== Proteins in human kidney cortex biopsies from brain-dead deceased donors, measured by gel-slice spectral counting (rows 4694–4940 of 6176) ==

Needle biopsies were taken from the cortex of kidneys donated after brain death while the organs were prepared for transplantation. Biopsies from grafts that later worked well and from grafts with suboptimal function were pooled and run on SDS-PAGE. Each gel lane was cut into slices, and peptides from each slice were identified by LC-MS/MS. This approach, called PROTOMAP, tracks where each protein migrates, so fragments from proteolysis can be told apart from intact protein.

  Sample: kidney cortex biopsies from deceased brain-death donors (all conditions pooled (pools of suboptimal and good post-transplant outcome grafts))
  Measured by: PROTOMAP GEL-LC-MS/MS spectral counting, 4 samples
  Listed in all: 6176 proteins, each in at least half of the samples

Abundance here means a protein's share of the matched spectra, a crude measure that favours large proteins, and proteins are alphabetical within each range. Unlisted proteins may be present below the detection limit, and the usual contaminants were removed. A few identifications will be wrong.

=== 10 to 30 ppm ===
  AAMP, Angio-associated migratory cell protein
  ABI2, Abl interactor 2
  ABI3, ABI gene family member 3
  ADCK1, AarF domain-containing protein kinase 1
  ADH1C, Alcohol dehydrogenase 1C
  AFG2A, ATPase family gene 2 protein homolog A
  AKAP10, A-kinase anchor protein 10, mitochondrial
  ANKRD26, Ankyrin repeat domain-containing protein 26
  ARIH1, E3 ubiquitin-protein ligase ARIH1
  ARPP19, cAMP-regulated phosphoprotein 19
  ARRDC1, Arrestin domain-containing protein 1
  ATG4B, Cysteine protease ATG4B
  AURKAIP1, Small ribosomal subunit protein mS38
  BAD, Bcl2-associated agonist of cell death
  BBS7, BBSome complex member BBS7
  BCL2, Apoptosis regulator Bcl-2
  BLOC1S1, Biogenesis of lysosome-related organelles complex 1 subunit 1
  BNIP3L, BCL2/adenovirus E1B 19 kDa protein-interacting protein 3-like
  BRIX1, Ribosome biogenesis protein BRX1 homolog
  BST2, Bone marrow stromal antigen 2
  BTD, Biotinidase
  BUD23, 18S rRNA (guanine-N(7))-methyltransferase
  C2orf49, Ashwin
  CA5B, Carbonic anhydrase 5B, mitochondrial
  CAMLG, Guided entry of tail-anchored proteins factor CAMLG
  CASP7, Caspase-7
  CBR3, Carbonyl reductase [NADPH] 3
  CCDC12, Coiled-coil domain-containing protein 12
  CCDC91, Coiled-coil domain-containing protein 91
  CD55, Complement decay-accelerating factor
  CDH11, Cadherin-11
  CDK6, Cyclin-dependent kinase 6
  CFHR4, Complement factor H-related protein 4
  CHCHD7, Coiled-coil-helix-coiled-coil-helix domain-containing protein 7
  CHD1L, Chromodomain-helicase-DNA-binding protein 1-like
  CLDN19, Claudin-19
  COX19, Cytochrome c oxidase assembly protein COX19
  CSNK1G1, Casein kinase I isoform gamma-1
  CTIF, CBP80/20-dependent translation initiation factor
  CYP4F11, Cytochrome P450 4F11
  DAAM1, Disheveled-associated activator of morphogenesis 1
  DAPK3, Death-associated protein kinase 3
  DCAF7, DDB1- and CUL4-associated factor 7
  DDX18, ATP-dependent RNA helicase DDX18
  DDX50, ATP-dependent RNA helicase DDX50
  DHRSX, Polyprenol dehydrogenase
  DHX40, Probable ATP-dependent RNA helicase DHX40
  DIMT1, Dimethyladenosine transferase
  DLGAP4, Disks large-associated protein 4
  DNAJB14, DnaJ homolog subfamily B member 14
  DNAJB6, DnaJ homolog subfamily B member 6
  DNAJC16, DnaJ homolog subfamily C member 16
  DNAJC25, DnaJ homolog subfamily C member 25
  DNAJC9, DnaJ homolog subfamily C member 9
  DOCK5, Dedicator of cytokinesis protein 5
  DOCK8, Dedicator of cytokinesis protein 8
  DVL2, Segment polarity protein dishevelled homolog DVL-2
  DVL3, Segment polarity protein dishevelled homolog DVL-3
  EPM2A, Laforin
  ERAL1, GTPase Era, mitochondrial
  FAM177A1, Protein FAM177A1
  FAM98C, Protein FAM98C
  FAT1, Protocadherin Fat 1
  FBLN5, Fibulin-5
  FBXL18, F-box/LRR-repeat protein 18
  FDX2, Ferredoxin-2, mitochondrial
  FER, Tyrosine-protein kinase Fer
  FNDC3B, Fibronectin type III domain-containing protein 3B
  FPGT, Fucose-1-phosphate guanylyltransferase
  GALNT14, Polypeptide N-acetylgalactosaminyltransferase 14
  GALNT3, Polypeptide N-acetylgalactosaminyltransferase 3
  GALNT7, N-acetylgalactosaminyltransferase 7
  GCC1, GRIP and coiled-coil domain-containing protein 1
  GLE1, mRNA export factor GLE1
  GPC4, Glypican-4
  GPKOW, G-patch domain and KOW motifs-containing protein
  GSDME, Gasdermin-E
  GUCY1A2, Guanylate cyclase soluble subunit alpha-2
  HDAC10, Polyamine deacetylase HDAC10
  HEATR3, HEAT repeat-containing protein 3
  HGF, Hepatocyte growth factor
  HMGCS1, Hydroxymethylglutaryl-CoA synthase, cytoplasmic
  HSD17B7, 3-keto-steroid reductase/17-beta-hydroxysteroid dehydrogenase 7
  HSD3B7, 3 beta-hydroxysteroid dehydrogenase type 7
  IFIT2, Interferon-induced protein with tetratricopeptide repeats 2
  IFT140, Intraflagellar transport protein 140 homolog
  IGFBP2, Insulin-like growth factor-binding protein 2
  IMP3, U3 small nucleolar ribonucleoprotein protein IMP3
  INPP5K, Inositol polyphosphate 5-phosphatase K
  IRF9, Interferon regulatory factor 9
  ITFG1, T-cell immunomodulatory protein
  IWS1, Protein IWS1 homolog
  JCAD, Junctional cadherin 5-associated protein
  JPT1, Jupiter microtubule associated homolog 1
  KCTD21, BTB/POZ domain-containing protein KCTD21
  KIF13A, Kinesin-like protein KIF13A
  KPNA3, Importin subunit alpha-4
  LDLRAP1, Low density lipoprotein receptor adapter protein 1
  LGALSL, Galectin-related protein
  LLGL1, Lethal(2) giant larvae protein homolog 1
  LPIN3, Phosphatidate phosphatase LPIN3
  LRMDA, Leucine-rich melanocyte differentiation-associated protein
  LRRC1, Leucine-rich repeat-containing protein 1
  LUC7L3, Luc7-like protein 3
  MACC1, Metastasis-associated in colon cancer protein 1
  MADD, MAP kinase-activating death domain protein
  MAPKAPK3, MAP kinase-activated protein kinase 3
  MAPRE3, Microtubule-associated protein RP/EB family member 3
  MB, Myoglobin
  MDC1, Mediator of DNA damage checkpoint protein 1
  METTL15, 12S rRNA N(4)-cytidine methyltransferase METTL15
  MFSD4A, Major facilitator superfamily domain-containing protein 4A
  MMGT1, ER membrane protein complex subunit 5
  MMP2, 72 kDa type IV collagenase
  MOB3A, MOB kinase activator 3A
  MPZL1, Myelin protein zero-like protein 1
  MRM1, rRNA methyltransferase 1, mitochondrial
  MRTFB, Myocardin-related transcription factor B
  MTMR1, Phosphatidylinositol-3-phosphate phosphatase MTMR1
  MTO1, 5-taurinomethyluridine-[tRNA] synthase subunit MTO1, mitochondrial
  MTRF1L, Peptide chain release factor 1-like, mitochondrial
  MXRA7, Matrix-remodeling-associated protein 7
  MYD88, Myeloid differentiation primary response protein MyD88
  MZT2A, Mitotic-spindle organizing protein 2A
  NAT1, Arylamine N-acetyltransferase 1
  NAT10, RNA cytidine acetyltransferase
  NCCRP1, F-box only protein 50
  NDUFB2, NADH dehydrogenase [ubiquinone] 1 beta subcomplex subunit 2, mitochondrial
  NEB, Nebulin
  NF1, Neurofibromin
  NHERF4, Na(+)/H(+) exchange regulatory cofactor NHE-RF4
  NINJ1, Ninjurin-1
  NOP16, Nucleolar protein 16
  NUP37, Nucleoporin Nup37
  NXT2, NTF2-related export protein 2
  OBSL1, Obscurin-like protein 1
  ORMDL3, ORM1-like protein 3
  PACS2, Phosphofurin acidic cluster sorting protein 2
  PARP10, Protein mono-ADP-ribosyltransferase PARP10
  PCYOX1L, Prenylcysteine oxidase 1-like
  PDCL3, Phosducin-like protein 3
  PDE6D, Retinal rod rhodopsin-sensitive cGMP 3',5'-cyclic phosphodiesterase subunit delta
  PLP2, Proteolipid protein 2
  POLN, DNA polymerase nu
  POLR2G, DNA-directed RNA polymerase II subunit RPB7
  PPP2CB, Serine/threonine-protein phosphatase 2A catalytic subunit beta isoform
  PSEN1, Presenilin-1
  PSENEN, Gamma-secretase subunit PEN-2
  PTPRO, Receptor-type tyrosine-protein phosphatase O
  PUSL1, tRNA pseudouridine synthase-like 1
  QKI, KH domain-containing RNA-binding protein QKI
  RAB20, Ras-related protein Rab-20
  RAB27A, Ras-related protein Rab-27A
  RAB2B, Ras-related protein Rab-2B
  RAB32, Ras-related protein Rab-32
  RAB3IP, Rab-3A-interacting protein
  RABIF, Guanine nucleotide exchange factor MSS4
  RBPJ, Recombining binding protein suppressor of hairless
  RBSN, Rabenosyn-5
  RFC4, Replication factor C subunit 4
  RGL2, Ral guanine nucleotide dissociation stimulator-like 2
  RIOX1, Ribosomal oxygenase 1
  RIOX2, Ribosomal oxygenase 2
  RNF185, E3 ubiquitin-protein ligase RNF185
  RPL7L1, Ribosomal protein uL30-like
  RPP38, Ribonuclease P protein subunit p38
  RPRD1A, Regulation of nuclear pre-mRNA domain-containing protein 1A
  RRP9, U3 small nucleolar RNA-interacting protein 2
  RTN1, Reticulon-1
  SACS, Sacsin
  SARAF, Store-operated calcium entry-associated regulatory factor
  SCOC, Short coiled-coil protein
  SELENOI, Ethanolaminephosphotransferase 1
  SELENOW, Selenoprotein W
  SERF2, Small EDRK-rich factor 2
  SERPINA7, Thyroxine-binding globulin
  SESTD1, SEC14 domain and spectrin repeat-containing protein 1
  SFT2D2, Vesicle transport protein SFT2B
  SIRPA, Tyrosine-protein phosphatase non-receptor type substrate 1
  SLC1A1, Excitatory amino acid transporter 3
  SLC25A21, Mitochondrial 2-oxodicarboxylate carrier
  SLC25A26, Mitochondrial S-adenosylmethionine carrier protein
  SLC26A1, Sulfate anion transporter 1
  SLC27A1, Long-chain fatty acid transport protein 1
  SLC35E1, Solute carrier family 35 member E1
  SLC39A1, Zinc transporter ZIP1
  SLC4A2, Anion exchange protein 2
  SMARCB1, SWI/SNF-related matrix-associated actin-dependent regulator of chromatin subfamily B member 1
  SMCO4, Single-pass membrane and coiled-coil domain-containing protein 4
  SMDT1, Essential MCU regulator, mitochondrial
  SNTA1, Alpha-1-syntrophin
  SNX15, Sorting nexin-15
  SPP2, Secreted phosphoprotein 24
  SPTB, Spectrin beta chain, erythrocytic
  STAU2, Double-stranded RNA-binding protein Staufen homolog 2
  STRBP, Spermatid perinuclear RNA-binding protein
  STRIP1, Striatin-interacting protein 1
  STX17, Syntaxin-17
  SULT1B1, Sulfotransferase 1B1
  SUMF1, Formylglycine-generating enzyme
  SYF2, Pre-mRNA-splicing factor SYF2
  SYNE3, Nesprin-3
  SYNM, Synemin
  TACC2, Transforming acidic coiled-coil-containing protein 2
  TASOR, Protein TASOR
  TERF2IP, Telomeric repeat-binding factor 2-interacting protein 1
  THEM4, Acyl-coenzyme A thioesterase THEM4
  THOC6, THO complex subunit 6
  TMBIM1, Protein lifeguard 3
  TMEM35B, Transmembrane protein 35B
  TNFAIP8, Tumor necrosis factor alpha-induced protein 8
  TNFSF10, Tumor necrosis factor ligand superfamily member 10
  TNIP1, TNFAIP3-interacting protein 1
  TOE1, Target of EGR1 protein 1
  TRA2A, Transformer-2 protein homolog alpha
  TRAPPC2L, Trafficking protein particle complex subunit 2-like protein
  TRIM21, E3 ubiquitin-protein ligase TRIM21
  TRMT112, Multifunctional methyltransferase subunit TRM112-like protein
  TRMT5, tRNA (guanine(37)-N(1))-methyltransferase
  TRMT6, tRNA (adenine(58)-N(1))-methyltransferase non-catalytic subunit TRM6
  TSC22D1, TSC22 domain family protein 1
  TSC22D2, TSC22 domain family protein 2
  TSPAN1, Tetraspanin-1
  TTC19, Tetratricopeptide repeat protein 19, mitochondrial
  TTYH3, Protein tweety homolog 3
  TUBAL3, Tubulin alpha chain-like 3
  TUBGCP6, Gamma-tubulin complex component 6
  UAP1, UDP-N-acetylhexosamine pyrophosphorylase
  UBA52, Ubiquitin-ribosomal protein eL40 fusion protein
  UBE2H, Ubiquitin-conjugating enzyme E2 H
  UBE2L6, Ubiquitin/ISG15-conjugating enzyme E2 L6
  UBQLN4, Ubiquilin-4
  UPF2, Regulator of nonsense transcripts 2
  USP39, Ubiquitin carboxyl-terminal hydrolase 39
  VAMP2, Vesicle-associated membrane protein 2
  VAMP7, Vesicle-associated membrane protein 7
  VMA21, Vacuolar ATPase assembly integral membrane protein VMA21
  VNN1, Pantetheinase
  WDR87, WD repeat-containing protein 87
  WNK1, Serine/threonine-protein kinase WNK1
  YIF1B, Protein YIF1B
  YTHDC2, 3'-5' RNA helicase YTHDC2
  YTHDF1, YTH domain-containing family protein 1
  ZFYVE26, Zinc finger FYVE domain-containing protein 26
  ZNF292, Zinc finger protein 292
  ZNFX1, NFX1-type zinc finger-containing protein 1
  ZNRD2, Protein ZNRD2